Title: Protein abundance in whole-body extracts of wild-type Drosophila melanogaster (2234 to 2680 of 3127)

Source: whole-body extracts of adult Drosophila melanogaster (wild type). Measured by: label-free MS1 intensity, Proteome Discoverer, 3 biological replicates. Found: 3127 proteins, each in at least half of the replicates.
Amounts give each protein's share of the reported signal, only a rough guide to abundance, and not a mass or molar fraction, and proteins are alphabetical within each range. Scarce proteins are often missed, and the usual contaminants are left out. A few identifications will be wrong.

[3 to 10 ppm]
AANATL2 (Arylalkylamine N-acetyltransferase-like 2) [Q9VMG0]; ABCB7 [FBpp0072637]; Abp1 (Drebrin-like protein) [Q9VU84]; Ace [FBpp0082248]; Acph-1 [FBpp0084975]; AdipoR (Adiponectin receptor protein) [Q9VCY8]; Ady43A [FBpp0088121]; AIMP2 (Probable aminoacyl tRNA synthase complex-interacting multifunctional protein 2) [Q9VUR3]; Akt (RAC serine/threonine-protein kinase) [Q8INB9]; Alas [FBpp0072060]; Alg-2 [FBpp0291024]; alphaTub85E (Tubulin alpha-2 chain) [P06604]; Ance-4 [FBpp0087745]; AP-47 [FBpp0081592]; aPKC (Atypical protein kinase C) [A1Z9X0]; Arl6IP1 (ADP-ribosylation factor-like protein 6-interacting protein 1) [Q9VES1]; Art4 (Probable histone-arginine methyltransferase CARMER) [Q9VH48]; Atat (Alpha-tubulin N-acetyltransferase 1) [Q9VSY4]; atilla [FBpp0304321]; ATP6AP2 (ATPase H(+)-transporting accessory protein 2) [Q9VHG4]; Atpalpha [FBpp0289428]; BEAF-32 [FBpp0294039]; BM-40-SPARC [FBpp0306424]; bsk (Stress-activated protein kinase JNK) [P92208]; btz [FBpp0303118].
bys (Bystin) [P51406]; c11.1 [FBpp0310025]; c12.2 [FBpp0306949]; cact (NF-kappa-B inhibitor cactus) [Q03017]; Cad74A [FBpp0075001]; CaMKI [FBpp0088134]; CCS [FBpp0290166]; Cct1 [FBpp0072623]; CG10214 (Probable oligoribonuclease) [Q9VCI0]; CG10333 [FBpp0080622]; CG10425 [FBpp0084241]; CG10470 [FBpp0080690]; CG10513 [FBpp0112997]; CG10560 [FBpp0084226]; CG10585 [FBpp0077945]; CG10625 [FBpp0271739]; CG10650 [FBpp0080725]; CG10830 [FBpp0083390]; CG10912 [FBpp0085986]; CG10973 [FBpp0099759]; CG11236 [FBpp0078967]; CG11284 [FBpp0304119]; CG11377 [FBpp0077763]; CG11417 [FBpp0070205]; CG1143 [FBpp0305636].
CG11583 (Ribosome biogenesis protein BRX1 homolog) [Q9VZE6]; CG11659 [FBpp0083208]; CG11665 [FBpp0085408]; CG11889 [FBpp0100074]; CG12042 [FBpp0088018]; CG12121 [FBpp0071269]; CG12159 [FBpp0087963]; CG12177 [FBpp0073677]; CG12567 [FBpp0112427]; CG12811 [FBpp0081682]; CG12848 [FBpp0072342]; CG12858 [FBpp0086605]; CG12895 (Succinate dehydrogenase assembly factor 2-B, mitochondrial) [A1Z897]; CG12909 [FBpp0087437]; CG1291 [FBpp0072887]; CG1309 [FBpp0073085]; CG13097 [FBpp0079305]; CG1316 [FBpp0073089]; CG13284 [FBpp0304611]; CG13319 [FBpp0290112]; CG13369 [FBpp0070110]; CG13890 [FBpp0072484]; CG13928 [FBpp0072702]; CG13994 [FBpp0078819]; CG14184 [FBpp0074641].
CG14480 [FBpp0293275]; CG14613 [FBpp0077059]; CG14615 [FBpp0308583]; CG14630 [FBpp0070170]; CG14688 [FBpp0112127]; CG14722 (WD repeat-containing protein 55 homolog) [Q8T088]; CG14812 [FBpp0305695]; CG14964 [FBpp0297861]; CG14977 [FBpp0303128]; CG14995 [FBpp0073127]; CG15014 (THUMP domain-containing protein 1 homolog) [Q9VZD8]; CG15118 [FBpp0085775]; CG15717 [FBpp0073554]; CG15908 [FBpp0085448]; CG1599 [FBpp0088416]; CG16721 [FBpp0070786]; CG16749 [FBpp0081535]; CG1677 [FBpp0088653]; CG17109 [FBpp0083744]; CG17168 [FBpp0112453]; CG17322 [FBpp0080655]; CG17493 [FBpp0304878]; CG17571 [FBpp0080908]; CG17660 [FBpp0077578]; CG17683 (Probable cytosolic Fe-S cluster assembly factor CG17683) [Q8SYS7].
CG17726 (Protein arginine methyltransferase NDUFAF7 homolog, mitochondrial) [Q9VGR2]; CG17768 [FBpp0293054]; CG17776 [FBpp0070374]; CG1814 [FBpp0087605]; CG2021 [FBpp0072674]; CG2023 [FBpp0310534]; CG2260 [FBpp0071142]; CG2269 [FBpp0087497]; CG2277 [FBpp0072613]; CG2691 (RRP12-like protein) [Q9VYA7]; CG30104 [FBpp0086083]; CG30118 [FBpp0112273]; CG30392 [FBpp0071544]; CG3061 [FBpp0082332]; CG3071 [FBpp0070382]; CG3091 [FBpp0309619]; CG31195 [FBpp0291398]; CG31221 [FBpp0303063]; CG31248 [FBpp0306730]; CG31357 [FBpp0084110]; CG31688 [FBpp0303237]; CG31716 [FBpp0304028]; CG31751 [FBpp0080642]; CG31769 [FBpp0080176]; CG31873 [FBpp0079576].
CG3223 [FBpp0081281]; CG32409 [FBpp0076738]; CG32694 [FBpp0071347]; CG33127 [FBpp0077712]; CG33307 [FBpp0080142]; CG33506 [FBpp0090944]; CG3358 [FBpp0298012]; CG33714 [FBpp0076923]; CG33966 [FBpp0099382]; CG34220 [FBpp0111328]; CG3493 [FBpp0071945]; CG3626 [FBpp0070620]; CG3630 [FBpp0070369]; CG3702 [FBpp0306838]; CG3734 [FBpp0083169]; CG3793 [FBpp0294011]; CG40160 [FBpp0291017]; CG40451 [FBpp0112618]; CG40485 [FBpp0110515]; CG42347 [FBpp0302009]; CG42724 [FBpp0292135]; CG42806 [FBpp0292991]; CG42807 [FBpp0292826]; CG42817 [FBpp0292804]; CG4306 [FBpp0074883].
CG43129 [FBpp0293782]; CG43143 [FBpp0307979]; CG43693 [FBpp0302706]; CG4377 [FBpp0071653]; CG44085 [FBpp0306883]; CG44195 [FBpp0307811]; CG4607 [FBpp0070973]; CG4666 (Protein THEM6) [Q9W440]; CG4830 [FBpp0082094]; CG4991 [FBpp0306536]; CG5096 [FBpp0079596]; CG5149 [FBpp0079093]; CG5322 [FBpp0302811]; CG5599 [FBpp0073781]; CG5608 [FBpp0082148]; CG5789 [FBpp0088845]; CG5840 [FBpp0082895]; CG5854 [FBpp0083882]; CG5913 [FBpp0084312]; CG5945 [FBpp0080030]; CG5989 [FBpp0076373]; CG6067 [FBpp0070829]; CG6094 [FBpp0307934]; CG6153 (PITH domain-containing protein CG6153) [Q9VK68]; CG6188 [FBpp0082120].
CG6218 [FBpp0306657]; CG6230 [FBpp0079815]; CG6364 [FBpp0288805]; CG6707 [FBpp0076085]; CG6762 [FBpp0292779]; CG6841 [FBpp0074835]; CG6859 [FBpp0304214]; CG6908 [FBpp0081913]; CG6937 [FBpp0083659]; CG6961 [FBpp0074431]; CG7071 [FBpp0083608]; CG7172 [FBpp0078032]; CG7208 [FBpp0083038]; CG7215 [FBpp0099676]; CG7265 [FBpp0082468]; CG7381 [FBpp0082195]; CG7441 [FBpp0304196]; CG7546 [FBpp0293610]; CG7556 [FBpp0309972]; CG7627 [FBpp0297935]; CG7646 [FBpp0074669]; CG7791 [FBpp0085393]; CG7878 [FBpp0112117]; CG7927 [FBpp0076407]; CG7967 [FBpp0072691].
CG8005 (Probable deoxyhypusine synthase) [Q9VSF4]; CG8042 [FBpp0076481]; CG8066 [FBpp0082440]; CG8086 [FBpp0304636]; CG8177 [FBpp0076050]; CG8368 [FBpp0076685]; CG8397 [FBpp0086399]; CG8549 [FBpp0303093]; CG8578 [FBpp0309111]; CG8602 [FBpp0076594]; CG8607 [FBpp0076548]; CG8675 [FBpp0074220]; CG8735 [FBpp0308451]; CG8745 (Alanine--glyoxylate aminotransferase 2-like) [Q9VU95]; CG8773 [FBpp0288476]; CG8774 [FBpp0082209]; CG9175 [FBpp0078842]; CG9300 [FBpp0074707]; CG9318 [FBpp0307148]; CG9372 [FBpp0074713]; CG9393 (Metaxin-1 homolog) [Q9VHB6]; CG9416 [FBpp0306127]; CG9590 [FBpp0082626]; CG9640 [FBpp0304309]; CG9676 [FBpp0074138].
CG9743 [FBpp0084937]; CG9782 [FBpp0074063]; CG9934 [FBpp0290465]; cin (Molybdenum cofactor synthesis protein cinnamon) [P39205]; cln3 [FBpp0074933]; Coq9 (Ubiquinone biosynthesis protein COQ9, mitochondrial) [Q8MKN0]; Cp7Fc [FBpp0071149]; Cpr30F [FBpp0079492]; crl [FBpp0309143]; CSN5 (COP9 signalosome complex subunit 5) [Q9XZ58]; CSN8 (COP9 signalosome complex subunit 8) [Q7KTH8]; Ctr1A [FBpp0300817]; Cul-2 [FBpp0085255]; Cul-4 [FBpp0290569]; Cyfip (Cytoplasmic FMR1-interacting protein) [Q9VF87]; Cyp28a5 (Probable cytochrome P450 28a5) [Q9V419]; Cyp4p1 (Cytochrome P450 4p1) [Q9V558]; Cyp6a9 (Cytochrome P450 6a9) [Q27594]; Dbp80 [FBpp0304166]; Dcr-2 (Endoribonuclease Dcr-2) [A1ZAW0]; Ddrgk1 (DDRGK domain-containing protein 1) [Q9VDD1]; Ddx1 (ATP-dependent RNA helicase Ddx1) [Q9VNV3]; decay [FBpp0082755]; dlg1 (Disks large 1 tumor suppressor protein) [P31007]; dnc (3',5'-cyclic-AMP phosphodiesterase) [P12252].
Dpck [FBpp0081152]; Dpit47 (DNA polymerase interacting tetratricopeptide repeat-containing, protein of 47 kDa) [A1Z6M6]; Dpm1 (Dolichol-phosphate mannosyltransferase subunit 1) [Q9VIU7]; Dref [FBpp0079485]; Drice (Caspase drICE) [O01382]; eloF (Very long chain fatty acid elongase F) [Q9VH58]; Elp1 [FBpp0307426]; Elp2 (Elongator complex protein 2) [Q7K4B3]; Elp3 (Elongator complex protein 3) [Q9VQZ6]; endoB [FBpp0085742]; EndoG [FBpp0087120]; epsilonTry (Trypsin epsilon) [P35005]; Faf [FBpp0309814]; FBpp0422631; Fdx1 (Adrenodoxin-like protein 1, mitochondrial) [P37193]; Fen1 (Flap endonuclease 1) [Q7K7A9]; Fpps [FBpp0087266]; Frq2 (Frequenin-2) [Q9VWX8]; galla-2 (MIP18 family protein galla-2) [Q9VTC4]; Galphaq (G protein alpha q subunit) [P23625]; gammaSnap [FBpp0072096]; Gfat1 [FBpp0291990]; Gint3 [FBpp0085837]; gish [FBpp0303074]; GM130 [FBpp0071703].
Gmer (Probable GDP-L-fucose synthase) [Q9W1X8]; Gmppb (Mannose-1-phosphate guanylyltransferase catalytic subunit beta) [Q7JZB4]; GNBP3 (Gram-negative bacteria-binding protein 3) [Q9NHA8]; goe (Protein gone early) [Q9XZ14]; Gs1l [FBpp0110109]; GstD5 (Glutathione S-transferase D5) [Q9VG95]; GstD7 (Glutathione S-transferase D7) [Q9VG93]; gw (Protein Gawky) [Q8SY33]; Hcf (Host cell factor) [Q9V4C8]; Heatr1 (HEAT repeat-containing protein 1 homolog) [Q9VM75]; Hem (Membrane-associated protein Hem) [P55162]; heph [FBpp0085246]; hpo (Serine/threonine-protein kinase hippo) [Q8T0S6]; Hpr1 [FBpp0078316]; hyd [FBpp0308671]; Idgf1 (Chitinase-like protein Idgf1) [Q8MM24]; Inx3 (Innexin inx3) [Q9VAS7]; iPLA2-VIA [FBpp0076093]; Iris [FBpp0077651]; Jafrac2 [FBpp0304422]; janA (Sex-regulated protein janus-A) [P20348]; Jon25Bii [FBpp0078691]; Jon25Biii [FBpp0078692]; Jon99Ciii [FBpp0084868]; l(3)02640 [FBpp0072572].
l(3)82Fd [FBpp0297633]; Lamp1 [FBpp0085251]; LSm1 [FBpp0071553]; MAPk-Ak2 (MAP kinase-activated protein kinase 2) [P49071]; mats (MOB kinase activator-like 1) [Q95RA8]; mbo (Nuclear pore complex protein Nup88) [Q9GYU8]; Mbs [FBpp0300535]; Mcm7 (DNA replication licensing factor Mcm7) [Q9XYU0]; Mct1 [FBpp0070377]; MCTS1 (Malignant T-cell-amplified sequence 1 homolog) [Q9W445]; MCU (Calcium uniporter protein, mitochondrial) [Q8IQ70]; Mdr65 (Multidrug resistance protein homolog 65) [Q00748]; MESR6 [FBpp0303123]; Mettl1 (tRNA (guanine-N(7)-)-methyltransferase) [O77263]; mfrn (Mitoferrin) [Q9VAY3]; Mocs2A (Molybdopterin synthase sulfur carrier subunit) [P0C919]; mod(mdg4) (Modifier of mdg4) [Q86B87]; mop [FBpp0075450]; MP1 (Melanization protease 1) [A0A126GUP6]; mRpL10 (Large ribosomal subunit protein uL10m) [Q9VPL3]; mRpL13 (Large ribosomal subunit protein uL13m) [Q9VJ38]; mRpL16 [FBpp0304831]; mRpL21 [FBpp0305426]; mRpL22 (Large ribosomal subunit protein uL22m) [Q9VXB5]; mRpL39 (Large ribosomal subunit protein mL39) [Q9VUJ0].
mRpL48 [FBpp0305722]; mRpL50 [FBpp0076601]; mRpL51 (Large ribosomal subunit protein mL51) [Q9VLJ9]; mRpS11 [FBpp0088833]; mRpS5 [FBpp0110438]; mRpS6 (Small ribosomal subunit protein bS6m) [Q9VZD5]; Ms (Dromyosuppressin) [P61849]; msi [FBpp0293748]; mt:ND5 (NADH-ubiquinone oxidoreductase chain 5) [P18932]; mtrm (Protein matrimony) [Q23973]; NdufA3 (NADH dehydrogenase [ubiquinone] 1 alpha subcomplex subunit 3) [Q9W380]; NdufAF3 (NADH dehydrogenase [ubiquinone] 1 alpha subcomplex assembly factor 3) [Q9W1H9]; Nha1 [FBpp0079002]; Nmd3 [FBpp0070409]; Noc1 (Nucleolar complex protein 1) [Q9VTE6]; Ns3 (Large subunit GTPase 1 homolog) [Q9W590]; Nubp1 (Cytosolic Fe-S cluster assembly factor Nubp1 homolog) [Q9VJI9]; Nubp2 (Cytosolic Fe-S cluster assembly factor Nubp2 homolog) [Q9VPD2]; Nup54 (Probable nucleoporin Nup54) [Q9V6B9]; Nup75 (Nuclear pore complex protein Nup75) [A1YK02]; nwk (Protein nervous wreck) [X2JAU8]; obst-E (Protein obstructor-E) [Q9VMM6]; Oga [FBpp0083452]; ome [FBpp0288926]; p115 (General vesicular transport factor p115) [Q9W3N6].
Pak3 [FBpp0303080]; Pbgs [FBpp0075743]; Pdp [FBpp0298274]; pds5 [FBpp0297204]; peng (Protein penguin) [O61345]; Pgant7 (N-acetylgalactosaminyltransferase 7) [Q8MV48]; pit (Probable ATP-dependent RNA helicase pitchoune) [Q9VD51]; Pkc98E (Protein kinase C) [P13678]; polo (Serine/threonine-protein kinase polo) [P52304]; Polr1B (DNA-directed RNA polymerase I subunit RPA2) [P20028]; Polr2A (DNA-directed RNA polymerase II subunit RPB1) [P04052]; polybromo [FBpp0084115]; Ppcs [FBpp0303077]; Ppox [FBpp0084044]; prom [FBpp0288978]; Pur-alpha [FBpp0089039]; Pus7 (Pseudouridylate synthase 7 homolog) [Q9VSK9]; Pxd (Peroxidase) [Q01603]; qsm [FBpp0309585]; Rab14 [FBpp0080200]; Rab3 (Ras-related protein Rab-3) [P25228]; Rab3-GAP (Rab3 GTPase-activating protein non-catalytic subunit) [Q9VKB9]; Rae1 (Protein Rae1) [Q9W2E7]; RagC [FBpp0087883]; Rbcn-3B [FBpp0310568].
Rbm13 [FBpp0071198]; rdx (Protein roadkill) [Q9VFP2]; Rep (Rab proteins geranylgeranyltransferase component A) [Q9V8W3]; Rme-8 [FBpp0087699]; Roc1a [FBpp0300874]; row [FBpp0302971]; RpL24-like (Probable ribosome biogenesis protein RLP24) [Q9VGN9]; Rrp4 [FBpp0072020]; Rrp46 [FBpp0081725]; Rsf1 [FBpp0079668]; Rtn4ip1 (NAD(P)H oxidoreductase RTN4IP1, mitochondrial) [Q8IPZ3]; Saf-B [FBpp0084078]; sals [FBpp0081877]; salt [FBpp0290137]; sbr (Nuclear RNA export factor 1) [Q9U1H9]; scb (Integrin alpha-PS3) [O44386]; schlank [FBpp0070898]; sec24 [FBpp0308496]; Sec3 (Exocyst complex component 1) [Q9VVG4]; sec71 [FBpp0080114]; SelR (Methionine-R-sulfoxide reductase B1) [Q8INK9]; serp [FBpp0074721]; Setd3 (Actin-histidine N-methyltransferase) [Q9W3U1]; Sfxn2 (Sideroflexin-2) [Q9VVW3]; Sin3A [FBpp0293225].
slmb [FBpp0303082]; Smn (Survival motor neuron protein) [Q9VV74]; SNF4Agamma [FBpp0290803]; spheroide [FBpp0074137]; Spn [FBpp0293163]; spn-F [FBpp0303112]; SPoCk [FBpp0304415]; Spt6 (Transcription elongation factor SPT6) [Q9W420]; Sptr [FBpp0071184]; Srp54 [FBpp0079471]; SRPK [FBpp0303478]; stv [FBpp0112337]; Surf1 (SURF1-like protein) [Q9U4F3]; svr (Carboxypeptidase D) [P42787]; Swip-1 (EF-hand domain-containing protein D2 homolog) [Q9VJ26]; sws (Neuropathy target esterase sws) [Q9U969]; sxc [FBpp0085420]; synj [FBpp0300559]; Syx5 (Syntaxin-5) [Q24509]; Syx7 [FBpp0078007]; Tango2 (Transport and Golgi organization protein 2) [Q9VYA8]; tho2 [FBpp0290874]; tko [FBpp0300988]; TM4SF [FBpp0303450]; TM9SF4 [FBpp0310252].
TotC (Protein Turandot C) [Q8IN43]; trsn [FBpp0087398]; TyrRS-m (Tyrosine--tRNA ligase, mitochondrial) [Q9W107]; U2af50 [FBpp0298005]; U4-U6-60K [FBpp0074971]; Ucp4A [FBpp0074238]; Ugt58Fa [FBpp0071845]; unmet (Carnosine N-methyltransferase unmet) [Q9I7X6]; Upf1 (Regulator of nonsense transcripts 1 homolog) [Q9VYS3]; Uro (Uricase) [P16163]; Usp16-45 (Ubiquitin carboxyl-terminal hydrolase 16/45) [Q9W4C3]; Usp47 (Ubiquitin carboxyl-terminal hydrolase 47) [Q24574]; v (Tryptophan 2,3-dioxygenase) [P20351]; vimar (GTPase-GDP dissociation stimulator vimar) [A1Z6S7]; Vps20 [FBpp0300826]; vps24 [FBpp0078598]; wbl (Protein windbeutel) [O44342]; woc [FBpp0111770]; wol (Dolichyl-phosphate beta-glucosyltransferase) [Q9VLQ1]; yellow-e [FBpp0082225]; yip7 [FBpp0076746]; Zip99C (Zinc transporter ZIP13 homolog) [Q9VAF0].